Sus scrofa Phenylalanine--tRNA ligase alpha subunit (FARSA)

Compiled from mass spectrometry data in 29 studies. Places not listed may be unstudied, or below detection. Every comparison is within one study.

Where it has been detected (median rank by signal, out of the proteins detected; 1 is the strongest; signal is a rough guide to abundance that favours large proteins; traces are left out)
* pituitary gland	no. 470 of 6400 (1 study)
* cerebral cortex	no. 580 of 4600 (1 study)
* stomach fundus	no. 470 of 2400 (1 study)
* pancreas	no. 870 of 6500 (2 studies, 540 to 1200)
* duodenum	no. 690 of 3500 (1 study)
* small intestine submucosa	no. 420 of 1300 (1 study)
* left ventricle	no. 840 of 5000 (1 study)
* pancreatic ductal organoids	no. 1100 of 8300 (1 study)
* right ventricle	no. 880 of 5000 (1 study)
* left atrium	no. 900 of 5200 (1 study)
* caudate nucleus	no. 900 of 5100 (1 study)
* kidney	no. 740 of 3300 (1 study)
* right atrium	no. 990 of 5200 (1 study)
* breast	no. 650 of 2200 (1 study)
* longissimus dorsi muscle	no. 1000 of 5100 (1 study)
* cecum	no. 890 of 3500 (1 study)
* stomach pylorus	no. 860 of 3000 (1 study)
* liver	no. 980 of 3700 (2 studies, 920 to 1000)
* heart	no. 790 of 2400 (1 study)
* granulosa cells	no. 1100 of 3700 (2 studies, 860 to 1300)
* peripheral blood mononuclear cells	no. 940 of 2800 (1 study)
* artery	no. 830 of 2100 (1 study)
* jejunum	no. 1100 of 3500 (1 study)
* vocal fold	no. 740 of 1600 (1 study)
* jejunum (Sus scrofa domesticus with Porcine epidemic diarrhea virus)	no. 680 of 1300 (1 study)
* endometrium	no. 1400 of 5100 (1 study)
* anterior pituitary cells	no. 1600 of 6400 (1 study)
* lung	no. 1400 of 4600 (1 study)
* lung lower lobe	no. 1200 of 3200 (1 study)
* lung upper lobe	no. 1100 of 2900 (1 study)
* jejunum	no. 770 of 1300 (1 study)
* heart left ventricle	no. 1300 of 3500 (1 study)
* ileum	no. 1300 of 3300 (1 study)
* lung	no. 1500 of 4200 (2 studies, 1300 to 1800)
* distal colon	no. 1400 of 3200 (1 study)
* IPEC-J2 cells (Sus scrofa with Salmonella enterica)	no. 1300 of 2100 (1 study)
* proximal colon	no. 1800 of 3500 (1 study)
* skeletal muscle	no. 1700 of 3000 (1 study)
* IPEC-J2 cells	no. 1400 of 2000 (1 study)
* airway leukocytes	no. 1700 of 2400 (1 study)

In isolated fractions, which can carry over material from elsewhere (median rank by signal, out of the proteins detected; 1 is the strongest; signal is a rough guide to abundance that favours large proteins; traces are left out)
* breast, decellularized extracellular matrix	no. 240 of 1300 (1 study)
* liver, microsomes	no. 320 of 1800 (1 study)
* liver, microsomes	no. 380 of 1600 (1 study)
* artery, decellularized extracellular matrix	no. 670 of 2400 (1 study)